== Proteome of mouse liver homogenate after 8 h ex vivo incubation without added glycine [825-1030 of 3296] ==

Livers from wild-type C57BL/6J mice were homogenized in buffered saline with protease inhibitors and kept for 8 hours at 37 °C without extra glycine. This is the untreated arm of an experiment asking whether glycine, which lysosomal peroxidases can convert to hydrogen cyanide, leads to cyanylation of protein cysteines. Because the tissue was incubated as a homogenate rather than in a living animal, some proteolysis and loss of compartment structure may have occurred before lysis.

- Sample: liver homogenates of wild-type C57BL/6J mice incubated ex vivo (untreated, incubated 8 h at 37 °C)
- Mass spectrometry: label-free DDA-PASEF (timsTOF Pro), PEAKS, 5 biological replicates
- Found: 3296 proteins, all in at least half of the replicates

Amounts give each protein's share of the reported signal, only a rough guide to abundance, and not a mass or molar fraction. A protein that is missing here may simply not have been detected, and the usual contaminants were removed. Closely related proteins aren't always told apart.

Ubiquitin-conjugating enzyme E2 N (Ube2n) [P61089]: 0.017%; Oxygen-dependent coproporphyrinogen-III oxidase, mitochondrial (Cpox) [P36552]: 0.017%; Caprin-1 (Caprin1) [Q60865]: 0.017%; Y-box-binding protein 1 (Ybx1) [P62960]: 0.017%; Hydroxymethylglutaryl-CoA synthase, cytoplasmic (Hmgcs1) [Q8JZK9]: 0.017%; Hydroxyacid-oxoacid transhydrogenase, mitochondrial (Adhfe1) [Q8R0N6]: 0.017%; Dynamin-1-like protein (Dnm1l) [Q8K1M6]: 0.017%; Eukaryotic initiation factor 4A-I (Eif4a1) [P60843]: 0.017%; Peroxisomal coenzyme A diphosphatase NUDT7 (Nudt7) [Q99P30]: 0.017%; Tubulin alpha-1C chain (Tuba1c) [P68373]: 0.017%; cAMP-dependent protein kinase type II-alpha regulatory subunit (Prkar2a) [P12367]: 0.017%; Nesprin-2 (Syne2) [Q6ZWQ0]: 0.017%; ELAV-like protein 1 (Elavl1) [P70372]: 0.017%; Sorting nexin-2 (Snx2) [Q9CWK8]: 0.017%; Acetyl-CoA carboxylase 1 (Acaca) [Q5SWU9]: 0.017%; Protein disulfide-isomerase A5 (Pdia5) [Q921X9]: 0.017%; Glycerate kinase (Glyctk) [Q8QZY2]: 0.017%; UDP-glucuronosyltransferase 3A2 (Ugt3a2) [Q8JZZ0]: 0.017%; Cytochrome P450 2C70 (Cyp2c70) [Q91W64]: 0.017%; AP-2 complex subunit alpha-1 (Ap2a1) [P17426]: 0.017%; Hydroxymethylglutaryl-CoA lyase, mitochondrial (Hmgcl) [P38060]: 0.017%; Peroxisomal acyl-coenzyme A oxidase 2 (Acox2) [Q9QXD1]: 0.017%; Probable D-lactate dehydrogenase, mitochondrial (Ldhd) [Q7TNG8]: 0.017%; Septin-2 (Septin2) [P42208]: 0.017%; Phenylalanine--tRNA ligase alpha subunit (Farsa) [Q8C0C7]: 0.017%.
26S proteasome non-ATPase regulatory subunit 5 (Psmd5) [Q8BJY1]: 0.016%; Ras-related protein Rab-1B (Rab1b) [Q9D1G1]: 0.016%; Selenide, water dikinase 2 (Sephs2) [P97364]: 0.016%; Thyroid hormone-inducible hepatic protein (Thrsp) [Q62264]: 0.016%; Cytochrome P450 2C54 (Cyp2c54) [Q6XVG2]: 0.016%; Acidic leucine-rich nuclear phosphoprotein 32 family member A (Anp32a) [O35381]: 0.016%; Hydroxylysine kinase (Hykk) [Q5U5V2]: 0.016%; 3-oxoacyl-[acyl-carrier-protein] synthase, mitochondrial (Oxsm) [Q9D404]: 0.016%; Transducin beta-like protein 2 (Tbl2) [Q9R099]: 0.016%; Serine--tRNA ligase, cytoplasmic (Sars1) [P26638]: 0.016%; RNA-splicing ligase RtcB homolog (Rtcb) [Q99LF4]: 0.016%; Poly(rC)-binding protein 1 (Pcbp1) [P60335]: 0.016%; Glutaredoxin-3 (Glrx3) [Q9CQM9]: 0.016%; Proline dehydrogenase 1, mitochondrial (Prodh) [Q9WU79]: 0.016%; 26S proteasome regulatory subunit 7 (Psmc2) [P46471]: 0.016%; Ras-related protein Rab-11B (Rab11b) [P46638]: 0.016%; DENN domain-containing protein 5B (Dennd5b) [A2RSQ0]: 0.016%; Aldehyde oxidase 1 (Aox1) [O54754]: 0.016%; Vacuolar protein sorting-associated protein 26A (Vps26a) [P40336]: 0.016%; Tumor susceptibility gene 101 protein (Tsg101) [Q61187]: 0.016%; 14-3-3 protein eta (Ywhah) [P68510]: 0.016%; S-methyl-5'-thioadenosine phosphorylase (Mtap) [Q9CQ65]: 0.016%; NADH dehydrogenase [ubiquinone] 1 alpha subcomplex subunit 12 (Ndufa12) [Q7TMF3]: 0.016%; Serine/threonine-protein kinase OSR1 (Oxsr1) [Q6P9R2]: 0.016%; Protein transport protein Sec23B (Sec23b) [Q9D662]: 0.016%.
Aspartyl/asparaginyl beta-hydroxylase (Asph) [Q8BSY0]: 0.016%; Biliverdin reductase A (Blvra) [Q9CY64]: 0.016%; Aldehyde dehydrogenase family 16 member A1 (Aldh16a1) [Q571I9]: 0.016%; Collagen alpha-1(I) chain (Col1a1) [P11087]: 0.016%; Lupus La protein homolog (Ssb) [P32067]: 0.016%; DNA repair nuclease/redox regulator APEX1 (Apex1) [P28352]: 0.016%; Bile acid-CoA:amino acid N-acyltransferase (Baat) [Q91X34]: 0.016%; 26S proteasome non-ATPase regulatory subunit 2 (Psmd2) [Q8VDM4]: 0.016%; Copper transport protein ATOX1 (Atox1) [O08997]: 0.016%; Glycylpeptide N-tetradecanoyltransferase 1 (Nmt1) [O70310]: 0.016%; Glutathione S-transferase omega-1 (Gsto1) [O09131]: 0.016%; Peptidyl-prolyl cis-trans isomerase F, mitochondrial (Ppif) [Q99KR7]: 0.016%; 5-oxoprolinase (Oplah) [Q8K010]: 0.016%; Thiol S-methyltransferase TMT1B (Tmt1b) [Q9DD20]: 0.016%; Desmoplakin (Dsp) [E9Q557]: 0.016%; ATPase family AAA domain-containing protein 3A (Atad3a) [Q925I1]: 0.016%; Collagen alpha-2(VI) chain (Col6a2) [Q02788]: 0.016%; Large ribosomal subunit protein uL2 (Rpl8) [P62918]: 0.015%; Golgi SNAP receptor complex member 2 (Gosr2) [O35166]: 0.015%; Eukaryotic translation initiation factor 2 subunit 2 (Eif2s2) [Q99L45]: 0.015%; ERO1-like protein beta (Ero1b) [Q8R2E9]: 0.015%; Myosin-11 (Myh11) [O08638]: 0.015%; Haloacid dehalogenase-like hydrolase domain-containing protein 3 (Hdhd3) [Q9CYW4]: 0.015%; Tubulin beta-5 chain (Tubb5) [P99024]: 0.015%; Spliceosome RNA helicase Ddx39b (Ddx39b) [Q9Z1N5]: 0.015%.
Large ribosomal subunit protein eL15 (Rpl15) [Q9CZM2]: 0.015%; Gephyrin (Gphn) [Q8BUV3]: 0.015%; Inter-alpha-trypsin inhibitor heavy chain H2 (Itih2) [Q61703]: 0.015%; Adenylosuccinate synthetase isozyme 2 (Adss2) [P46664]: 0.015%; Small ribosomal subunit protein eS26 (Rps26) [P62855]: 0.015%; Rab GDP dissociation inhibitor alpha (Gdi1) [P50396]: 0.015%; Small ribosomal subunit protein eS10 (Rps10) [P63325]: 0.015%; Large ribosomal subunit protein eL24 (Rpl24) [Q8BP67]: 0.015%; Acetoacetyl-CoA synthetase (Aacs) [Q9D2R0]: 0.015%; ATP-dependent RNA helicase DDX1 (Ddx1) [Q91VR5]: 0.015%; Ral GTPase-activating protein subunit beta (Ralgapb) [Q8BQZ4]: 0.015%; 2-oxoglutarate dehydrogenase complex component E1 (Ogdh) [Q60597]: 0.015%; Very-long-chain (3R)-3-hydroxyacyl-CoA dehydratase 3 (Hacd3) [Q8K2C9]: 0.015%; DAZ-associated protein 1 (Dazap1) [Q9JII5]: 0.015%; Vesicle-trafficking protein SEC22b (Sec22b) [O08547]: 0.015%; Isoleucine--tRNA ligase, mitochondrial (Iars2) [Q8BIJ6]: 0.015%; 26S proteasome non-ATPase regulatory subunit 12 (Psmd12) [Q9D8W5]: 0.015%; Acylcarnitine hydrolase (Ces2c) [Q91WG0]: 0.015%; Intermembrane lipid transfer protein VPS13C (Vps13c) [Q8BX70]: 0.015%; Sec1 family domain-containing protein 1 (Scfd1) [Q8BRF7]: 0.015%; Prostaglandin reductase-3 (Ptgr3) [Q8BGC4]: 0.015%; Oxaloacetate tautomerase FAHD1, mitochondrial (Fahd1) [Q8R0F8]: 0.015%; Prolyl endopeptidase (Prep) [Q9QUR6]: 0.015%; COP9 signalosome complex subunit 5 (Cops5) [O35864]: 0.015%; RNA transcription, translation and transport factor protein (RTRAF) [Q9CQE8]: 0.015%.
Heterogeneous nuclear ribonucleoprotein U-like protein 2 (Hnrnpul2) [Q00PI9]: 0.015%; Exportin-2 (Cse1l) [Q9ERK4]: 0.015%; Isoleucine--tRNA ligase, cytoplasmic (Iars1) [Q8BU30]: 0.015%; Insulin-degrading enzyme (Ide) [Q9JHR7]: 0.015%; Gamma-butyrobetaine dioxygenase (Bbox1) [Q924Y0]: 0.015%; Bleomycin hydrolase (Blmh) [Q8R016]: 0.015%; Serine-threonine kinase receptor-associated protein (Strap) [Q9Z1Z2]: 0.014%; Centromere protein V (Cenpv) [Q9CXS4]: 0.014%; Histidine-rich glycoprotein (Hrg) [Q9ESB3]: 0.014%; ATP synthase peripheral stalk subunit b, mitochondrial (Atp5pb) [Q9CQQ7]: 0.014%; Kynurenine/alpha-aminoadipate aminotransferase, mitochondrial (Aadat) [Q9WVM8]: 0.014%; AP-2 complex subunit beta (Ap2b1) [Q9DBG3]: 0.014%; Translocon-associated protein subunit delta (Ssr4) [Q62186]: 0.014%; Cytochrome P450 2C40 (Cyp2c40) [P56657]: 0.014%; Complex I assembly factor ACAD9, mitochondrial (Acad9) [Q8JZN5]: 0.014%; Small nuclear ribonucleoprotein Sm D2 (Snrpd2) [P62317]: 0.014%; Protein phosphatase 1A (Ppm1a) [P49443]: 0.014%; Sedoheptulokinase (Shpk) [Q9D5J6]: 0.014%; Acyl-coenzyme A thioesterase 2, mitochondrial (Acot2) [Q9QYR9]: 0.014%; Eukaryotic translation initiation factor 2 subunit 1 (Eif2s1) [Q6ZWX6]: 0.014%; Coronin-1B (Coro1b) [Q9WUM3]: 0.014%; SERPINE1 mRNA-binding protein 1 (Serbp1) [Q9CY58]: 0.014%; Heterogeneous nuclear ribonucleoproteins C1/C2 (Hnrnpc) [Q9Z204]: 0.014%; Alanyl-tRNA editing protein Aarsd1 (Aarsd1) [Q3THG9]: 0.014%; 1,5-anhydro-D-fructose reductase (Akr1e2) [Q9DCT1]: 0.014%.
Tubulin beta-2A chain (Tubb2a) [Q7TMM9]: 0.014%; Phospholysine phosphohistidine inorganic pyrophosphate phosphatase (Lhpp) [Q9D7I5]: 0.014%; D-glutamate cyclase, mitochondrial (Dglucy) [Q8BH86]: 0.014%; Aminopeptidase B (Rnpep) [Q8VCT3]: 0.014%; Serpin B6 (Serpinb6) [Q60854]: 0.014%; 14 kDa phosphohistidine phosphatase (Phpt1) [Q9DAK9]: 0.014%; Coatomer subunit zeta-1 (Copz1) [P61924]: 0.014%; Chloride intracellular channel protein 4 (Clic4) [Q9QYB1]: 0.014%; Striatin-interacting protein 1 (Strip1) [Q8C079]: 0.014%; Lamin-B1 (Lmnb1) [P14733]: 0.014%; Malectin (Mlec) [Q6ZQI3]: 0.014%; Phosphatidylinositol transfer protein alpha isoform (Pitpna) [P53810]: 0.014%; Hexokinase-4 (Gck) [P52792]: 0.014%; Calcyclin-binding protein (Cacybp) [Q9CXW3]: 0.014%; Sulfide:quinone oxidoreductase, mitochondrial (Sqor) [Q9R112]: 0.014%; Proteasome subunit beta type-8 (Psmb8) [P28063]: 0.014%; Arginine--tRNA ligase, cytoplasmic (Rars1) [Q9D0I9]: 0.014%; T-cell-specific guanine nucleotide triphosphate-binding protein 1 (Tgtp1) [Q62293]: 0.014%; Lysophosphatidic acid phosphatase type 6 (Acp6) [Q8BP40]: 0.014%; PDZ and LIM domain protein 5 (Pdlim5) [Q8CI51]: 0.014%; F-actin-capping protein subunit alpha-1 (Capza1) [P47753]: 0.013%; Polyglutamine-binding protein 1 (Pqbp1) [Q91VJ5]: 0.013%; Acyl-coenzyme A thioesterase 1 (Acot1) [O55137]: 0.013%; GTPase IMAP family member 4 (Gimap4) [Q99JY3]: 0.013%; Lysosome membrane protein 2 (Scarb2) [O35114]: 0.013%.
Peroxiredoxin-4 (Prdx4) [O08807]: 0.013%; Protein bicaudal D homolog 2 (Bicd2) [Q921C5]: 0.013%; UBX domain-containing protein 1 (Ubxn1) [Q922Y1]: 0.013%; Splicing factor 3A subunit 3 (Sf3a3) [Q9D554]: 0.013%; 26S proteasome non-ATPase regulatory subunit 14 (Psmd14) [O35593]: 0.013%; NADH dehydrogenase [ubiquinone] 1 alpha subcomplex subunit 2 (Ndufa2) [Q9CQ75]: 0.013%; Coiled-coil domain-containing protein 6 (Ccdc6) [D3YZP9]: 0.013%; Acyl-coenzyme A diphosphatase NUDT19 (Nudt19) [P11930]: 0.013%; Malonyl-CoA decarboxylase, mitochondrial (Mlycd) [Q99J39]: 0.013%; Ferrochelatase, mitochondrial (Fech) [P22315]: 0.013%; Ras-related protein Rab-2A (Rab2a) [P53994]: 0.013%; Histone H1.1 (H1-1) [P43275]: 0.013%; Asparagine--tRNA ligase, cytoplasmic (Nars1) [Q8BP47]: 0.013%; Protein phosphatase 1B (Ppm1b) [P36993]: 0.013%; Obg-like ATPase 1 (Ola1) [Q9CZ30]: 0.013%; Creatine kinase B-type (Ckb) [Q04447]: 0.013%; Acyl-coenzyme A thioesterase 3 (Acot3) [Q9QYR7]: 0.013%; Transmembrane emp24 domain-containing protein 10 (Tmed10) [Q9D1D4]: 0.013%; Cytochrome P450 3A41 (Cyp3a41a) [Q9JMA7]: 0.013%; NADH dehydrogenase [ubiquinone] 1 alpha subcomplex subunit 13 (Ndufa13) [Q9ERS2]: 0.013%; Cytochrome P450 2C44 (Cyp2c23) [E9Q5K4]: 0.013%; Ubiquitin carboxyl-terminal hydrolase 9X (Usp9x) [P70398]: 0.013%; Stromal cell-derived factor 2-like protein 1 (Sdf2l1) [Q9ESP1]: 0.013%; Stomatin-like protein 2, mitochondrial (Stoml2) [Q99JB2]: 0.013%; Selenide, water dikinase 1 (Sephs1) [Q8BH69]: 0.013%.
Fatty-acid amide hydrolase 1 (Faah) [O08914]: 0.013%; AMP deaminase 2 (Ampd2) [Q9DBT5]: 0.013%; Chloride intracellular channel protein 1 (Clic1) [Q9Z1Q5]: 0.013%; Acyl-CoA dehydrogenase family member 10 (Acad10) [Q8K370]: 0.013%; Zinc finger protein 638 (Znf638) [Q61464]: 0.013%; Peroxiredoxin-like 2A (Prxl2a) [Q9CYH2]: 0.013%; Succinyl-CoA:glutarate CoA-transferase (Sugct) [Q7TNE1]: 0.013%; Prolow-density lipoprotein receptor-related protein 1 (Lrp1) [Q91ZX7]: 0.012%; Cysteine and histidine-rich domain-containing protein 1 (Chordc1) [Q9D1P4]: 0.012%; von Willebrand factor A domain-containing protein 5A (Vwa5a) [Q99KC8]: 0.012%; Calpain-1 catalytic subunit (Capn1) [O35350]: 0.012%; Cytochrome c oxidase subunit NDUFA4 (Ndufa4) [Q62425]: 0.012%; Sodium/potassium-transporting ATPase subunit beta-1 (Atp1b1) [P14094]: 0.012%; Isochorismatase domain-containing protein 1 (Isoc1) [Q91V64]: 0.012%; Nuclear migration protein nudC (Nudc) [O35685]: 0.012%; S-adenosylmethionine synthase isoform type-2 (Mat2a) [Q3THS6]: 0.012%; CXXC motif containing zinc binding protein (Czib) [Q8BHG2]: 0.012%; Lysosomal alpha-glucosidase (Gaa) [P70699]: 0.012%; Heat shock protein 105 kDa (Hsph1) [Q61699]: 0.012%; Catenin beta-1 (Ctnnb1) [Q02248]: 0.012%; Talin-2 (Tln2) [Q71LX4]: 0.012%; Cytochrome b-c1 complex subunit 8 (Uqcrq) [Q9CQ69]: 0.012%; Mannose-binding protein C (Mbl2) [P41317]: 0.012%; Lipolysis-stimulated lipoprotein receptor (Lsr) [Q99KG5]: 0.012%; Deoxyribose-phosphate aldolase (Dera) [Q91YP3]: 0.012%.
Fibrinogen gamma chain (Fgg) [Q8VCM7]: 0.012%; NADH dehydrogenase [ubiquinone] iron-sulfur protein 6, mitochondrial (Ndufs6) [P52503]: 0.012%; Vacuolar protein sorting-associated protein 16 homolog (Vps16) [Q920Q4]: 0.012%; BUB3-interacting and GLEBS motif-containing protein ZNF207 (Znf207) [Q9JMD0]: 0.012%; 26S proteasome non-ATPase regulatory subunit 6 (Psmd6) [Q99JI4]: 0.012%; Large ribosomal subunit protein uL29 (Rpl35) [Q6ZWV7]: 0.012%.